# RPI1, Negative RAS protein regulator protein in Saccharomyces cerevisiae

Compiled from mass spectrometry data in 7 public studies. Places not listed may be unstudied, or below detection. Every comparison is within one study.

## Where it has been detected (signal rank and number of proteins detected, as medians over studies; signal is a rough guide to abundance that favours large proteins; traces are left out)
- cultured cells | no. 2600 of 4000 (4 studies, 2500 to 2900)

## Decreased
- Saccharomyces cerevisiae BY4741 cells | 2 h glycerol at 37°C vs glucose, wild type | 3.5× (n=4)
- clarified lysate of Saccharomyces cerevisiae BY4742 cells from log-phase culture | desiccated and rehydrated soluble fraction vs total lysate | 1.7× (n=3)

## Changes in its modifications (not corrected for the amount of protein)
- S17 phosphorylation (P23250): Saccharomyces cerevisiae cells grown in synthetic dextrose complete medium | rim15 deletion vs wild type, both treated with rapamycin for 1 h | 3.7× lower (n=3)
- S20 phosphorylation (P23250): Saccharomyces cerevisiae cells grown in synthetic dextrose complete medium | rim15 deletion vs wild type, both treated with rapamycin for 1 h | 3.9× lower (n=3)
- S289 phosphorylation (P23250): Saccharomyces cerevisiae wild-type cells grown in synthetic dextrose complete medium | nitrogen starvation vs exponential growth, wild type | 1.8× lower (n=6)